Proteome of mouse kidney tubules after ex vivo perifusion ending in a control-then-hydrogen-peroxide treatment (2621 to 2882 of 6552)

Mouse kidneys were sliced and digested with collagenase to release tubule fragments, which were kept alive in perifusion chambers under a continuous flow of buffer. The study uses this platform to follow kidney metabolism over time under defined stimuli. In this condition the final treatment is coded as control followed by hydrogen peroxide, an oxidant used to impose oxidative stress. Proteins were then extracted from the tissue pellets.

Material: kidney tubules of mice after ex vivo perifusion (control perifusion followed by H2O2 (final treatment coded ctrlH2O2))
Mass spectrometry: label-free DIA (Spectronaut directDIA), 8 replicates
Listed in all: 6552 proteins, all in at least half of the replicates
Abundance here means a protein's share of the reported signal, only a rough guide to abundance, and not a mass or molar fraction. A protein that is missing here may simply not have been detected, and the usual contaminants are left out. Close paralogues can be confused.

Rank,Gene name,Name,Share (ppm)
2621,Uqcc5,Ubiquinol-cytochrome c reductase complex assembly factor 5,26
2622,Aifm2,Ferroptosis suppressor protein 1,26
2623,Agfg2,Arf-GAP domain and FG repeat-containing protein 2,26
2624,Flcn,Folliculin,26
2625,Nasp,Nuclear autoantigenic sperm protein,26
2626,Kiaa2013,Uncharacterized protein KIAA2013,26
2627,Phf5a,PHD finger-like domain-containing protein 5A,26
2628,Rsl1d1,Ribosomal L1 domain-containing protein 1,26
2629,Sec11a,Signal peptidase complex catalytic subunit SEC11A,26
2630,Pex16,Peroxisomal membrane protein PEX16,26
2631,Alcam,CD166 antigen,26
2632,Mtif2,"Translation initiation factor IF-2, mitochondrial",26
2633,Tax1bp3,Tax1-binding protein 3,26
2634,Slc35a3,UDP-N-acetylglucosamine transporter,26
2635,Syngr1,Synaptogyrin-1,26
2636,Gabarapl1,Gamma-aminobutyric acid receptor-associated protein-like 1,26
2637,Tes,Testin,26
2638,Ago2,Protein argonaute-2,26
2639,Mroh1,Maestro heat-like repeat-containing protein family member 1,26
2640,Pisd,"Phosphatidylserine decarboxylase proenzyme, mitochondrial",26
2641,Fam3c,Protein FAM3C,26
2642,Pex19,Peroxisomal biogenesis factor 19,26
2643,Gadd45gip1,Large ribosomal subunit protein mL64,26
2644,P10404,MLV-related proviral Env polyprotein,26
2645,Cryab,Alpha-crystallin B chain,26
2646,Nrap,Nebulin-related-anchoring protein,26
2647,Hpf1,Histone PARylation factor 1,25
2648,Erg28,Ergosterol biosynthetic protein 28 homolog,25
2649,Patl1,Protein PAT1 homolog 1,25
2650,Rbsn,Rabenosyn-5,25
2651,Nup93,Nuclear pore complex protein Nup93,25
2652,Gipc1,PDZ domain-containing protein GIPC1,25
2653,Rab8b,Ras-related protein Rab-8B,25
2654,Selenot,Thioredoxin reductase-like selenoprotein T,25
2655,Mtrex,Exosome RNA helicase MTR4,25
2656,Hspa4l,Heat shock 70 kDa protein 4L,25
2657,Gnpat,Dihydroxyacetone phosphate acyltransferase,25
2658,Exosc9,Exosome complex component RRP45,25
2659,Sptbn2,Spectrin beta chain,25
2660,Dguok,"Deoxyguanosine kinase, mitochondrial",25
2661,Lars1,"Leucine--tRNA ligase, cytoplasmic",25
2662,Tbc1d10b,TBC1 domain family member 10B,25
2663,Ccdc6,Coiled-coil domain-containing protein 6,25
2664,Rnf181,E3 ubiquitin-protein ligase RNF181,25
2665,Lancl1,Glutathione S-transferase LANCL1,25
2666,Dnajc8,DnaJ homolog subfamily C member 8,25
2667,Ggact,Gamma-glutamylaminecyclotransferase,25
2668,Abhd16a,Phosphatidylserine lipase ABHD16A,25
2669,Abcf3,ATP-binding cassette sub-family F member 3,25
2670,Vdr,Vitamin D3 receptor,25
2671,Fam20b,Glycosaminoglycan xylosylkinase,25
2672,Sumo1,Small ubiquitin-related modifier 1,25
2673,Rmnd1,Required for meiotic nuclear division protein 1 homolog,25
2674,Mgst1,Microsomal glutathione S-transferase 1,25
2675,Trappc13,Trafficking protein particle complex subunit 13,25
2676,Arhgef2,Rho guanine nucleotide exchange factor 2,25
2677,Mcu,"Calcium uniporter protein, mitochondrial",25
2678,Nudcd3,NudC domain-containing protein 3,25
2679,Guf1,"Translation factor Guf1, mitochondrial",25
2680,Sf1,Splicing factor 1,25
2681,Bad,Bcl2-associated agonist of cell death,25
2682,Osbpl10,Oxysterol-binding protein-related protein 10,25
2683,Sirt2,NAD-dependent protein deacetylase sirtuin-2,25
2684,Usp10,Ubiquitin carboxyl-terminal hydrolase 10,25
2685,Arhgap17,Rho GTPase-activating protein 17,25
2686,Arhgap24,Rho GTPase-activating protein 24,24
2687,Cyp2d9,Cytochrome P450 2D9,24
2688,Myo15b,Myosin XVB,24
2689,Ddx19a,ATP-dependent RNA helicase DDX19A,24
2690,Tmem9,Proton-transporting V-type ATPase complex assembly regulator TMEM9,24
2691,Cyp2a4,Cytochrome P450 2A4,24
2692,Flnc,Filamin-C,24
2693,Pdxdc1,Pyridoxal-dependent decarboxylase domain-containing protein 1,24
2694,Dnajc2,DnaJ homolog subfamily C member 2,24
2695,Phyhd1,Phytanoyl-CoA dioxygenase domain-containing protein 1,24
2696,Rpl22l1,Ribosomal protein eL22-like 1,24
2697,Scyl2,SCY1-like protein 2,24
2698,Slc44a1,Choline transporter-like protein 1,24
2699,Elmo3,Engulfment and cell motility protein 3,24
2700,Adck2,Uncharacterized aarF domain-containing protein kinase 2,24
2701,Akr1c14,3-alpha-hydroxysteroid dehydrogenase type 1,24
2702,Ppm1b,Protein phosphatase 1B,24
2703,Commd5,COMM domain-containing protein 5,24
2704,Wdr82,WD repeat-containing protein 82,24
2705,Tex264,Testis-expressed protein 264 homolog,24
2706,Ufsp2,Ufm1-specific protease 2,24
2707,Tns2,Tensin-2,24
2708,Trmt10c,tRNA methyltransferase 10 homolog C,24
2709,Naa50,N-alpha-acetyltransferase 50,24
2710,Pelo,Protein pelota homolog,24
2711,Appl2,DCC-interacting protein 13-beta,24
2712,Creld1,Protein disulfide isomerase Creld1,24
2713,App,Amyloid-beta precursor protein,24
2714,Ube3a,Ubiquitin-protein ligase E3A,24
2715,Cwh43,PGAP2-interacting protein,24
2716,Ubl4a,Ubiquitin-like protein 4A,24
2717,Lratd2,LRAT domain containing 1,24
2718,Adprs,ADP-ribosylhydrolase ARH3,24
2719,Nes,Nestin,24
2720,Impa2,Inositol monophosphatase 2,24
2721,Qrsl1,"Glutamyl-tRNA(Gln) amidotransferase subunit A, mitochondrial",24
2722,Lin7c,Protein lin-7 homolog C,24
2723,Prep,Prolyl endopeptidase,24
2724,Pi4k2a,Phosphatidylinositol 4-kinase type 2-alpha,24
2725,Mtatp8,ATP synthase F(0) complex subunit 8,24
2726,Lsr,Lipolysis-stimulated lipoprotein receptor,24
2727,Csnk1a1,Casein kinase I isoform alpha,24
2728,Dynlrb1,Dynein light chain roadblock-type 1,24
2729,Mtpn,Myotrophin,23
2730,Abhd10,"Palmitoyl-protein thioesterase ABHD10, mitochondrial",23
2731,Psmg2,Proteasome assembly chaperone 2,23
2732,Gfpt1,Glutamine--fructose-6-phosphate aminotransferase [isomerizing] 1,23
2733,Slc16a7,Monocarboxylate transporter 2,23
2734,Ttc7a,Tetratricopeptide repeat protein 7A,23
2735,Poglut1,Protein O-glucosyltransferase 1,23
2736,Ppox,Protoporphyrinogen oxidase,23
2737,Gart,Trifunctional purine biosynthetic protein adenosine-3,23
2738,Kcnj16,Inward rectifier potassium channel 16,23
2739,Marchf5,E3 ubiquitin-protein ligase MARCHF5,23
2740,Xrcc5,X-ray repair cross-complementing protein 5,23
2741,Synj2bp,Synaptojanin-2-binding protein,23
2742,Dhdds,Dehydrodolichyl diphosphate synthase complex subunit Dhdds,23
2743,Ctbp2,C-terminal-binding protein 2,23
2744,Aga,N(4)-(beta-N-acetylglucosaminyl)-L-asparaginase,23
2745,Glb1l2,Beta-galactosidase-1-like protein 2,23
2746,Cyp2a5,Cytochrome P450 2A5,23
2747,Cnot1,CCR4-NOT transcription complex subunit 1,23
2748,Rdh10,Retinol dehydrogenase 10,23
2749,Ccny,Cyclin-Y,23
2750,Egf,Pro-epidermal growth factor,23
2751,Rap2a,Ras-related protein Rap-2a,23
2752,Cys1,Cystin-1,23
2753,Vti1a,Vesicle transport through interaction with t-SNAREs homolog 1A,23
2754,Q8WUR0,Protein C19orf12 homolog,23
2755,Ppt1,Palmitoyl-protein thioesterase 1,23
2756,Inpp5b,"Type II inositol 1,4,5-trisphosphate 5-phosphatase",23
2757,Fmn1,Formin-1,23
2758,Q6PIU9,Uncharacterized protein FLJ45252 homolog,23
2759,Insr,Insulin receptor,23
2760,Prpsap1,Phosphoribosyl pyrophosphate synthase-associated protein 1,23
2761,Prrc2c,Protein PRRC2C,23
2762,Ciapin1,Anamorsin,23
2763,Cmc2,COX assembly mitochondrial protein 2 homolog,23
2764,Ctps1,CTP synthase 1,23
2765,Dennd1a,DENN domain-containing protein 1A,23
2766,Jup,Junction plakoglobin,23
2767,Ubap2l,Ubiquitin-associated protein 2-like,23
2768,Osbpl9,Oxysterol-binding protein-related protein 9,23
2769,Xab2,Pre-mRNA-splicing factor SYF1,23
2770,Nop10,H/ACA ribonucleoprotein complex subunit 3,23
2771,Slc27a1,Long-chain fatty acid transport protein 1,23
2772,Ppp1r7,Protein phosphatase 1 regulatory subunit 7,23
2773,Cyba,Cytochrome b-245 light chain,23
2774,Nktr,NK-tumor recognition protein,23
2775,Arfgef2,Brefeldin A-inhibited guanine nucleotide-exchange protein 2,23
2776,Fnbp1l,Formin-binding protein 1-like,23
2777,Slc2a1,"Solute carrier family 2, facilitated glucose transporter member 1",23
2778,Impdh2,Inosine-5'-monophosphate dehydrogenase 2,23
2779,Ctnnbl1,Beta-catenin-like protein 1,23
2780,Ogdhl,oxoglutarate dehydrogenase (succinyl-transferring),23
2781,Vps26a,Vacuolar protein sorting-associated protein 26A,23
2782,Irf3,Interferon regulatory factor 3,23
2783,Sae1,SUMO-activating enzyme subunit 1,23
2784,Cnn2,Calponin-2,23
2785,Trappc2l,Trafficking protein particle complex subunit 2-like protein,23
2786,Brd2,Bromodomain-containing protein 2,23
2787,B4galt1,"Beta-1,4-galactosyltransferase 1",23
2788,Ppp1r12a,Protein phosphatase 1 regulatory subunit 12A,23
2789,Ubr4,E3 ubiquitin-protein ligase UBR4,22
2790,Emc10,ER membrane protein complex subunit 10,22
2791,Tmppe,Transmembrane protein with metallophosphoesterase domain,22
2792,Cpsf7,Cleavage and polyadenylation specificity factor subunit 7,22
2793,Pea15,Astrocytic phosphoprotein PEA-15,22
2794,Parl,"Presenilin-associated rhomboid-like protein, mitochondrial",22
2795,Cutc,Copper homeostasis protein cutC homolog,22
2796,Slc22a4,Solute carrier family 22 member 4,22
2797,Fn3krp,Ketosamine-3-kinase,22
2798,Wdfy3,WD repeat and FYVE domain-containing protein 3,22
2799,Sh3bgrl,Adapter Sh3bgrl,22
2800,Mocs1,Molybdenum cofactor biosynthesis protein 1,22
2801,Nfic,Nuclear factor 1 C-type,22
2802,Eif1,Eukaryotic translation initiation factor 1,22
2803,Snrpd1,Small nuclear ribonucleoprotein Sm D1,22
2804,Akr1c13,Aldo-keto reductase family 1 member C13,22
2805,Rabggtb,Geranylgeranyl transferase type-2 subunit beta,22
2806,Slc39a7,Zinc transporter SLC39A7,22
2807,Cul4a,Cullin-4A,22
2808,Nsun2,RNA cytosine C(5)-methyltransferase NSUN2,22
2809,Drg1,Developmentally-regulated GTP-binding protein 1,22
2810,Sirt5,"NAD-dependent protein deacylase sirtuin-5, mitochondrial",22
2811,Elp4,Elongator complex protein 4,22
2812,Mrs2,"Magnesium transporter MRS2 homolog, mitochondrial",22
2813,Tbc1d13,TBC1 domain family member 13,22
2814,Cyp1b1,Cytochrome P450 1B1,22
2815,Grb7,Growth factor receptor-bound protein 7,22
2816,Capg,Macrophage-capping protein,22
2817,Bub3,Mitotic checkpoint protein BUB3,22
2818,Dctn6,Dynactin subunit 6,22
2819,Enpp2,Autotaxin,22
2820,Cryzl1,Quinone oxidoreductase-like protein 1,22
2821,Dnph1,5-hydroxymethyl-dUMP N-hydrolase,22
2822,Col18a1,Collagen alpha-1(XVIII) chain,22
2823,Elmod2,ELMO domain-containing protein 2,22
2824,Bcap29,B-cell receptor-associated protein 29,22
2825,Usp14,Ubiquitin carboxyl-terminal hydrolase 14,22
2826,Aak1,AP2-associated protein kinase 1,22
2827,Cav1,Caveolin-1,22
2828,Gale,UDP-glucose 4-epimerase,22
2829,Pex5,Peroxisomal targeting signal 1 receptor,22
2830,Zfpl1,Zinc finger protein-like 1,22
2831,Ptprk,Receptor-type tyrosine-protein phosphatase kappa,22
2832,Cdc5l,Cell division cycle 5-like protein,22
2833,Pnn,Pinin,22
2834,Triobp,TRIO and F-actin-binding protein,22
2835,Snw1,SNW domain-containing protein 1,22
2836,Dennd10,DENN domain-containing protein 10,22
2837,Rpa1,Replication protein A 70 kDa DNA-binding subunit,22
2838,Bola3,BolA-like protein 3,22
2839,Glt28d2,UDP-N-acetylglucosamine transferase subunit ALG13,22
2840,Them7,Novel Thioesterase superfamily domain and Saposin A-type domain containing protein (0610012H03Rik),22
2841,Fgb,Fibrinogen beta chain,22
2842,Rdh11,Retinol dehydrogenase 11,22
2843,Hccs,Holocytochrome c-type synthase,22
2844,Pabpn1,Polyadenylate-binding protein 2,22
2845,Rbm25,RNA-binding protein 25,22
2846,Unc119b,Protein unc-119 homolog B,22
2847,Itm2b,Integral membrane protein 2B,22
2848,Esyt2,Extended synaptotagmin-2,22
2849,Denr,Density-regulated protein,22
2850,Api5,Apoptosis inhibitor 5,22
2851,Slc7a6os,Probable RNA polymerase II nuclear localization protein SLC7A6OS,21
2852,Endod1,Endonuclease domain-containing 1 protein,21
2853,Ap1m2,AP-1 complex subunit mu-2,21
2854,Lgals3,Galectin-3,21
2855,Tm9sf4,Transmembrane 9 superfamily member 4,21
2856,Fut9,4-galactosyl-N-acetylglucosaminide 3-alpha-L-fucosyltransferase 9,21
2857,Nolc1,Nucleolar and coiled-body phosphoprotein 1,21
2858,Trappc5,Trafficking protein particle complex subunit 5,21
2859,Cops8,COP9 signalosome complex subunit 8,21
2860,Rnf20,E3 ubiquitin-protein ligase BRE1A,21
2861,Atl1,Atlastin-1,21
2862,Efl1,Elongation factor-like GTPase 1,21
2863,Tmed3,Transmembrane emp24 domain-containing protein 3,21
2864,Adi1,Acireductone dioxygenase,21
2865,Myof,Myoferlin,21
2866,Bcl2l1,Bcl-2-like protein 1,21
2867,Tefm,"Transcription elongation factor, mitochondrial",21
2868,Vps26b,Vacuolar protein sorting-associated protein 26B,21
2869,Mob1a,MOB kinase activator 1A,21
2870,Tsn,Translin,21
2871,Antkmt,Adenine nucleotide translocase lysine N-methyltransferase,21
2872,P4ha1,Prolyl 4-hydroxylase subunit alpha-1,21
2873,Rheb,GTP-binding protein Rheb,21
2874,Nup35,Nucleoporin NUP35,21
2875,Timmdc1,"Complex I assembly factor TIMMDC1, mitochondrial",21
2876,Rbm3,RNA-binding protein 3,21
2877,Chd4,Chromodomain-helicase-DNA-binding protein 4,21
2878,Epb41l2,Band 4.1-like protein 2,21
2879,Srebf1,Sterol regulatory element-binding protein 1,21
2880,Pex26,Peroxisome assembly protein 26,21
2881,Epn1,Epsin-1,21
2882,Ddn,Dendrin,21